# PE 35:3

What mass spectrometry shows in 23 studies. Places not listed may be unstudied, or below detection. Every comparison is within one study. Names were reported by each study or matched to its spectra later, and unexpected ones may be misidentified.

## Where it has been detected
liver (Mus musculus) [4 studies]
blood plasma (Homo sapiens) [3 studies]
sciatic nerve (Mus musculus) [3 studies]
Huh-7 Lok cells (Homo sapiens) [2 studies]
kidney (Mus musculus) [2 studies]
eggs (Aedes albopictus) [1 study]
head (Drosophila melanogaster) [1 study]
Huh7 cells (Homo sapiens) [1 study]
GSC 8-11 cells (Homo sapiens) [1 study]
skeletal muscle (Homo sapiens) [1 study]
muscle (Homo sapiens) [1 study]
prostate (Homo sapiens) [1 study]
umbilical cord blood plasma (Homo sapiens) [1 study]
cord blood plasma (Homo sapiens) [1 study]
MIA PaCa-2 cells (Homo sapiens) [1 study]
adrenal gland (Mus musculus) [1 study]
ear skin (Mus musculus) [1 study]
feces (Mus musculus) [1 study]
white adipose tissue (Mus musculus) [1 study]
retina (Mus musculus) [1 study]
blood plasma (Mus musculus) [1 study]
dorsal root ganglion (Mus musculus) [1 study]
macrophages (Mus musculus) [1 study]
skeletal muscle (Mus musculus) [1 study]
epididymal adipose tissue (Mus musculus) [1 study]
heart (Mus musculus) [1 study]

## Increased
delivery vs first trimester, in maternal blood plasma from pregnant women: 1.7× (n=56)
SPT knockout B. thetaiotaomicron vs wild-type B. thetaiotaomicron colonization, in caecal samples of germ-free C57BL/6 mice colonized with Bacteroides thetaiotaomicron: 41× (n=6)
Fads2 knockout vs wild type, in liver of 8-10 week old male C57BL/6J mice: 1.6× (n=3)

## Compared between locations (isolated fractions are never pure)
cord blood vs first trimester maternal plasma, in Homo sapiens: 2.3× lower (n=44)